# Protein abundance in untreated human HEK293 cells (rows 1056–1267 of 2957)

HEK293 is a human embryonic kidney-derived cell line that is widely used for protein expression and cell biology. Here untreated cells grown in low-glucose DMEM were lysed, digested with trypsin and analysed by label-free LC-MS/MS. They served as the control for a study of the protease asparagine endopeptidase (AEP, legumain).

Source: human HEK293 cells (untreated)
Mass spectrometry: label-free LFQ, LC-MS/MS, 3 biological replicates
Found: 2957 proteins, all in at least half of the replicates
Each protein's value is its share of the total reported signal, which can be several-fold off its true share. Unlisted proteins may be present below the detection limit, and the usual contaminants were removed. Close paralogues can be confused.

| gene name | protein | abundance (%) | seen in |
| --- | --- | --- | --- |
| MTX2 | Metaxin-2 | 0.018 | 3/3 |
| CA8 | Carbonic anhydrase-related protein | 0.018 | 3/3 |
| SUCLA2 | Succinate--CoA ligase [ADP-forming] subunit beta, mitochondrial | 0.018 | 3/3 |
| PAFAH1B3 | Platelet-activating factor acetylhydrolase IB subunit alpha1 | 0.018 | 3/3 |
| GNPNAT1 | Glucosamine 6-phosphate N-acetyltransferase | 0.018 | 3/3 |
| RPS21 | Small ribosomal subunit protein eS21 | 0.018 | 3/3 |
| WDR5 | WD repeat-containing protein 5 | 0.018 | 3/3 |
| STK26 | Serine/threonine-protein kinase 26 | 0.018 | 3/3 |
| SART3 | Spliceosome associated factor 3, U4/U6 recycling protein | 0.018 | 3/3 |
| TSNAX | Translin-associated protein X | 0.018 | 3/3 |
| CRKL | Crk-like protein | 0.018 | 3/3 |
| AP3D1 | AP-3 complex subunit delta-1 | 0.018 | 3/3 |
| PDCD5 | Programmed cell death protein 5 | 0.018 | 3/3 |
| CSRP2 | Cysteine and glycine-rich protein 2 | 0.017 | 3/3 |
| TECR | Very-long-chain enoyl-CoA reductase | 0.017 | 3/3 |
| TSR1 | Pre-rRNA-processing protein TSR1 homolog | 0.017 | 3/3 |
| STAU1 | Double-stranded RNA-binding protein Staufen homolog 1 | 0.017 | 3/3 |
| PGRMC2 | Membrane-associated progesterone receptor component 2 | 0.017 | 3/3 |
| LETM1 | Mitochondrial proton/calcium exchanger protein | 0.017 | 3/3 |
| GLS | Glutaminase kidney isoform, mitochondrial | 0.017 | 3/3 |
| ALDH7A1 | Alpha-aminoadipic semialdehyde dehydrogenase | 0.017 | 3/3 |
| HMBS | Porphobilinogen deaminase | 0.017 | 3/3 |
| SEC22B | Vesicle-trafficking protein SEC22b | 0.017 | 3/3 |
| MRPS2 | Small ribosomal subunit protein uS2m | 0.017 | 3/3 |
| SMARCA4 | SWI/SNF-related matrix-associated actin-dependent regulator of chromatin subfamily A member 4 | 0.017 | 3/3 |
| MTHFD1L | Monofunctional C1-tetrahydrofolate synthase, mitochondrial | 0.017 | 3/3 |
| HLA-A | HLA class I histocompatibility antigen, A alpha chain | 0.017 | 3/3 |
| EIF2A | Eukaryotic translation initiation factor 2A | 0.017 | 3/3 |
| GFM1 | Elongation factor G, mitochondrial | 0.017 | 3/3 |
| PPP1R8 | Nuclear inhibitor of protein phosphatase 1 | 0.017 | 3/3 |
| DDX46 | Probable ATP-dependent RNA helicase DDX46 | 0.017 | 3/3 |
| PATL1 | Protein PAT1 homolog 1 | 0.017 | 3/3 |
| POLR1C | DNA-directed RNA polymerases I and III subunit RPAC1 | 0.017 | 3/3 |
| NUP155 | Nuclear pore complex protein Nup155 | 0.017 | 3/3 |
| BAZ1B | Tyrosine-protein kinase BAZ1B | 0.017 | 3/3 |
| LZTFL1 | Leucine zipper transcription factor-like protein 1 | 0.017 | 3/3 |
| SRI | Sorcin | 0.017 | 3/3 |
| AP1M1 | AP-1 complex subunit mu-1 | 0.017 | 3/3 |
| GIGYF2 | GRB10-interacting GYF protein 2 | 0.017 | 3/3 |
| PIN4 | Peptidyl-prolyl cis-trans isomerase NIMA-interacting 4 | 0.017 | 3/3 |
| MRPS27 | Small ribosomal subunit protein mS27 | 0.017 | 3/3 |
| NDUFA4 | Cytochrome c oxidase subunit NDUFA4 | 0.017 | 2/3 |
| TERF2IP | Telomeric repeat-binding factor 2-interacting protein 1 | 0.017 | 3/3 |
| GTPBP4 | GTP-binding protein 4 | 0.017 | 3/3 |
| KCTD12 | BTB/POZ domain-containing protein KCTD12 | 0.017 | 3/3 |
| ZYX | Zyxin | 0.017 | 3/3 |
| GEMIN4 | Gem-associated protein 4 | 0.017 | 3/3 |
| GRWD1 | Glutamate-rich WD repeat-containing protein 1 | 0.017 | 3/3 |
| BRD2 | Bromodomain-containing protein 2 | 0.017 | 3/3 |
| HARS1 | Histidine--tRNA ligase, cytoplasmic | 0.017 | 3/3 |
| PRRC2A | Protein PRRC2A | 0.017 | 3/3 |
| IDH1 | Isocitrate dehydrogenase [NADP] cytoplasmic | 0.017 | 3/3 |
| PCBD1 | Pterin-4-alpha-carbinolamine dehydratase | 0.017 | 3/3 |
| GPS1 | COP9 signalosome complex subunit 1 | 0.017 | 3/3 |
| XPO5 | Exportin-5 | 0.017 | 3/3 |
| PES1 | Pescadillo homolog | 0.017 | 3/3 |
| EMC1 | ER membrane protein complex subunit 1 | 0.017 | 3/3 |
| COPS8 | COP9 signalosome complex subunit 8 | 0.017 | 3/3 |
| DTYMK | Thymidylate kinase | 0.017 | 3/3 |
| LARS2 | Leucine--tRNA ligase, mitochondrial | 0.017 | 3/3 |
| CCDC124 | Coiled-coil domain-containing protein 124 | 0.017 | 3/3 |
| ILKAP | Integrin-linked kinase-associated serine/threonine phosphatase 2C | 0.017 | 3/3 |
| GFPT1 | Glutamine--fructose-6-phosphate aminotransferase [isomerizing] 1 | 0.017 | 3/3 |
| UGGT1 | UDP-glucose:glycoprotein glucosyltransferase 1 | 0.017 | 3/3 |
| KTN1 | Kinectin | 0.017 | 3/3 |
| DDRGK1 | DDRGK domain-containing protein 1 | 0.017 | 3/3 |
| HK2 | Hexokinase-2 | 0.017 | 3/3 |
| MOB1A/MOB1B | MOB kinase activator 1A | 0.016 | 3/3 |
| ARPC5 | Actin-related protein 2/3 complex subunit 5 | 0.016 | 3/3 |
| LMNA | Prelamin-A/C | 0.016 | 3/3 |
| SLC25A10 | Mitochondrial dicarboxylate carrier | 0.016 | 3/3 |
| AP2M1 | AP-2 complex subunit mu | 0.016 | 3/3 |
| STX12 | Syntaxin-12 | 0.016 | 3/3 |
| ITPA | Inosine triphosphate pyrophosphatase | 0.016 | 3/3 |
| METAP1 | Methionine aminopeptidase 1 | 0.016 | 3/3 |
| UQCRFS1/UQCRFS1P1 | Cytochrome b-c1 complex subunit Rieske, mitochondrial | 0.016 | 3/3 |
| DLST | Dihydrolipoyllysine-residue succinyltransferase component of 2-oxoglutarate dehydrogenase complex, mitochondrial | 0.016 | 3/3 |
| TCERG1 | Transcription elongation regulator 1 | 0.016 | 3/3 |
| GSR | Glutathione reductase, mitochondrial | 0.016 | 3/3 |
| CLPP | ATP-dependent Clp protease proteolytic subunit, mitochondrial | 0.016 | 3/3 |
| TPM4 | Tropomyosin alpha-4 chain | 0.016 | 3/3 |
| CLUH | Clustered mitochondria protein homolog | 0.016 | 3/3 |
| MCMBP | Mini-chromosome maintenance complex-binding protein | 0.016 | 3/3 |
| NCAPD2 | Condensin complex subunit 1 | 0.016 | 3/3 |
| CCAR2 | Cell cycle and apoptosis regulator protein 2 | 0.016 | 3/3 |
| PPP2R1B | Serine/threonine-protein phosphatase 2A 65 kDa regulatory subunit A beta isoform | 0.016 | 3/3 |
| UBXN1 | UBX domain-containing protein 1 | 0.016 | 3/3 |
| DHFR | Dihydrofolate reductase | 0.016 | 3/3 |
| RBM26 | RNA-binding protein 26 | 0.016 | 3/3 |
| ARPC5L | Actin-related protein 2/3 complex subunit 5-like protein | 0.016 | 3/3 |
| VBP1 | Prefoldin subunit 3 | 0.016 | 3/3 |
| MRPL4 | Large ribosomal subunit protein uL4m | 0.016 | 3/3 |
| CPSF3 | Cleavage and polyadenylation specificity factor subunit 3 | 0.016 | 3/3 |
| MDC1 | Mediator of DNA damage checkpoint protein 1 | 0.016 | 3/3 |
| PPIH | Peptidyl-prolyl cis-trans isomerase H | 0.016 | 3/3 |
| HK1 | Hexokinase-1 | 0.016 | 3/3 |
| NMT1 | Glycylpeptide N-tetradecanoyltransferase 1 | 0.016 | 3/3 |
| EMG1 | Ribosomal RNA small subunit methyltransferase NEP1 | 0.016 | 3/3 |
| RRP12 | RRP12-like protein | 0.016 | 3/3 |
| HELLS | Lymphoid-specific helicase | 0.016 | 3/3 |
| PRPF6 | Pre-mRNA-processing factor 6 | 0.016 | 3/3 |
| NAMPT | Nicotinamide phosphoribosyltransferase | 0.016 | 3/3 |
| UBE2C | Ubiquitin-conjugating enzyme E2 C | 0.016 | 3/3 |
| CFAP298 | Cilia- and flagella-associated protein 298 | 0.016 | 3/3 |
| ECH1 | Delta(3,5)-Delta(2,4)-dienoyl-CoA isomerase, mitochondrial | 0.016 | 3/3 |
| PDE12 | 2',5'-phosphodiesterase 12 | 0.016 | 3/3 |
| ESYT1 | Extended synaptotagmin-1 | 0.016 | 3/3 |
| EXOSC3 | Exosome complex component RRP40 | 0.016 | 3/3 |
| PPAN | Suppressor of SWI4 1 homolog | 0.016 | 3/3 |
| SDHB | Succinate dehydrogenase [ubiquinone] iron-sulfur subunit, mitochondrial | 0.016 | 3/3 |
| NSF | Vesicle-fusing ATPase | 0.016 | 3/3 |
| UBE2T | Ubiquitin-conjugating enzyme E2 T | 0.016 | 3/3 |
| CDV3 | Protein CDV3 homolog | 0.016 | 3/3 |
| SPTBN1 | Spectrin beta chain, non-erythrocytic 1 | 0.016 | 3/3 |
| SMC3 | Structural maintenance of chromosomes protein 3 | 0.016 | 3/3 |
| MPST | 3-mercaptopyruvate sulfurtransferase | 0.016 | 3/3 |
| TRIP13 | Pachytene checkpoint protein 2 homolog | 0.016 | 3/3 |
| CDK2 | Cyclin-dependent kinase 2 | 0.016 | 3/3 |
| AP1G1 | AP-1 complex subunit gamma-1 | 0.016 | 3/3 |
| NDUFV1 | NADH dehydrogenase [ubiquinone] flavoprotein 1, mitochondrial | 0.016 | 3/3 |
| GAPVD1 | GTPase-activating protein and VPS9 domain-containing protein 1 | 0.016 | 3/3 |
| DYNLRB1 | Dynein light chain roadblock-type 1 | 0.016 | 3/3 |
| URB2 | Unhealthy ribosome biogenesis protein 2 homolog | 0.016 | 3/3 |
| AGPS | Alkyldihydroxyacetonephosphate synthase, peroxisomal | 0.016 | 3/3 |
| PPP1CB | Serine/threonine-protein phosphatase PP1-beta catalytic subunit | 0.016 | 3/3 |
| CNBP | CCHC-type zinc finger nucleic acid binding protein | 0.016 | 3/3 |
| U2SURP | U2 snRNP-associated SURP motif-containing protein | 0.016 | 3/3 |
| POLDIP2 | Polymerase delta-interacting protein 2 | 0.016 | 3/3 |
| MYG1 | MYG1 exonuclease | 0.016 | 3/3 |
| PPT1 | Palmitoyl-protein thioesterase 1 | 0.016 | 3/3 |
| CTTN | Src substrate cortactin | 0.016 | 3/3 |
| SRSF5 | Serine/arginine-rich splicing factor 5 | 0.016 | 3/3 |
| GATAD2A | Transcriptional repressor p66-alpha | 0.016 | 3/3 |
| LIN7C | Protein lin-7 homolog C | 0.016 | 3/3 |
| IRF2BP2 | Interferon regulatory factor 2-binding protein 2 | 0.016 | 3/3 |
| DDX42 | ATP-dependent RNA helicase DDX42 | 0.015 | 3/3 |
| TUBG1/TUBG2 | Tubulin gamma-1 chain | 0.015 | 3/3 |
| ELP1 | Elongator complex protein 1 | 0.015 | 3/3 |
| UBE2V2 | Ubiquitin-conjugating enzyme E2 variant 2 | 0.015 | 3/3 |
| CUL1 | Cullin-1 | 0.015 | 3/3 |
| CLPTM1 | Putative lipid scramblase CLPTM1 | 0.015 | 3/3 |
| SCAF4 | SR-related and CTD-associated factor 4 | 0.015 | 3/3 |
| ISOC1 | Isochorismatase domain-containing protein 1 | 0.015 | 3/3 |
| TIAL1 | Nucleolysin TIAR | 0.015 | 3/3 |
| NOC2L | Nucleolar complex protein 2 homolog | 0.015 | 3/3 |
| PPP2R2A | Serine/threonine-protein phosphatase 2A 55 kDa regulatory subunit B alpha isoform | 0.015 | 3/3 |
| RO60 | RNA-binding protein RO60 | 0.015 | 3/3 |
| TUBB4A | Tubulin beta-4A chain | 0.015 | 3/3 |
| AAMP | Angio-associated migratory cell protein | 0.015 | 3/3 |
| RBM12 | RNA-binding protein 12 | 0.015 | 3/3 |
| DDX39A | ATP-dependent RNA helicase DDX39A | 0.015 | 3/3 |
| TMEM256 | Transmembrane protein 256 | 0.015 | 3/3 |
| PTRH2 | Peptidyl-tRNA hydrolase 2, mitochondrial | 0.015 | 3/3 |
| ADISSP | Adipose-secreted signaling protein | 0.015 | 3/3 |
| ARL6IP5 | PRA1 family protein 3 | 0.015 | 3/3 |
| CAPZA2 | F-actin-capping protein subunit alpha-2 | 0.015 | 3/3 |
| SAMHD1 | Deoxynucleoside triphosphate triphosphohydrolase SAMHD1 | 0.015 | 3/3 |
| SRPK1 | SRSF protein kinase 1 | 0.015 | 3/3 |
| PPP4C | Serine/threonine-protein phosphatase 4 catalytic subunit | 0.015 | 3/3 |
| USP7 | Ubiquitin carboxyl-terminal hydrolase 7 | 0.015 | 3/3 |
| VPS26A | Vacuolar protein sorting-associated protein 26A | 0.015 | 3/3 |
| ZW10 | Centromere/kinetochore protein zw10 homolog | 0.015 | 3/3 |
| NUP43 | Nucleoporin Nup43 | 0.015 | 3/3 |
| TXNRD1 | Thioredoxin reductase 1, cytoplasmic | 0.015 | 3/3 |
| UBE2I | SUMO-conjugating enzyme UBC9 | 0.015 | 3/3 |
| ABCD3 | ATP-binding cassette sub-family D member 3 | 0.015 | 3/3 |
| DIABLO | Diablo IAP-binding mitochondrial protein | 0.015 | 3/3 |
| ZC3H14 | Zinc finger CCCH domain-containing protein 14 | 0.015 | 3/3 |
| SCFD1 | Sec1 family domain-containing protein 1 | 0.015 | 3/3 |
| GEMIN5 | Gem-associated protein 5 | 0.015 | 3/3 |
| RFC2 | Replication factor C subunit 2 | 0.015 | 3/3 |
| NOP56 | Nucleolar protein 56 | 0.015 | 3/3 |
| KPNA1 | Importin subunit alpha-5 | 0.015 | 3/3 |
| MRPS17 | Small ribosomal subunit protein uS17m | 0.015 | 3/3 |
| PSPH | Phosphoserine phosphatase | 0.015 | 3/3 |
| SPART | Spartin | 0.015 | 3/3 |
| DPYSL2 | Dihydropyrimidinase-related protein 2 | 0.015 | 3/3 |
| MRPS34 | Small ribosomal subunit protein mS34 | 0.015 | 3/3 |
| VPS29 | Vacuolar protein sorting-associated protein 29 | 0.015 | 3/3 |
| NDUFB11 | NADH dehydrogenase [ubiquinone] 1 beta subcomplex subunit 11, mitochondrial | 0.015 | 3/3 |
| PNPO | Pyridoxine-5'-phosphate oxidase | 0.015 | 3/3 |
| VAPB | Vesicle-associated membrane protein-associated protein B/C | 0.015 | 3/3 |
| NTPCR | Cancer-related nucleoside-triphosphatase | 0.015 | 3/3 |
| STAT3 | Signal transducer and activator of transcription 3 | 0.015 | 3/3 |
| SF3A2 | Splicing factor 3A subunit 2 | 0.015 | 3/3 |
| RDX | Radixin | 0.015 | 3/3 |
| CTNNA1 | Catenin alpha-1 | 0.014 | 3/3 |
| PRPF4 | U4/U6 small nuclear ribonucleoprotein Prp4 | 0.014 | 3/3 |
| MBNL1/MBNL2 | Muscleblind-like protein 1 | 0.014 | 3/3 |
| CALD1 | Caldesmon | 0.014 | 3/3 |
| ARL1 | ADP-ribosylation factor-like protein 1 | 0.014 | 3/3 |
| RANBP3 | Ran-binding protein 3 | 0.014 | 3/3 |
| NAA25 | N-alpha-acetyltransferase 25, NatB auxiliary subunit | 0.014 | 3/3 |
| PEPD | Xaa-Pro dipeptidase | 0.014 | 3/3 |
| HUWE1 | E3 ubiquitin-protein ligase HUWE1 | 0.014 | 3/3 |
| RFC5 | Replication factor C subunit 5 | 0.014 | 3/3 |
| CYFIP1 | Cytoplasmic FMR1-interacting protein 1 | 0.014 | 3/3 |
| NCDN | Neurochondrin | 0.014 | 3/3 |
| PDCD6 | Programmed cell death protein 6 | 0.014 | 3/3 |
| CTBP1 | C-terminal-binding protein 1 | 0.014 | 3/3 |
| AK4 | Adenylate kinase 4, mitochondrial | 0.014 | 3/3 |
| IDH2 | Isocitrate dehydrogenase [NADP], mitochondrial | 0.014 | 3/3 |
| EIF2B2 | Translation initiation factor eIF2B subunit beta | 0.014 | 3/3 |
| MMS19 | MMS19 nucleotide excision repair protein homolog | 0.014 | 3/3 |
| EXOSC2 | Exosome complex component RRP4 | 0.014 | 3/3 |
| TP53 | Cellular tumor antigen p53 | 0.014 | 3/3 |
| PFDN5 | Prefoldin subunit 5 | 0.014 | 3/3 |
| STUB1 | E3 ubiquitin-protein ligase CHIP | 0.014 | 3/3 |
| GMFB | Glia maturation factor beta | 0.014 | 3/3 |
| EXOC4 | Exocyst complex component 4 | 0.014 | 3/3 |
| SEC23IP | SEC23-interacting protein | 0.014 | 3/3 |
| ANXA11 | Annexin A11 | 0.014 | 3/3 |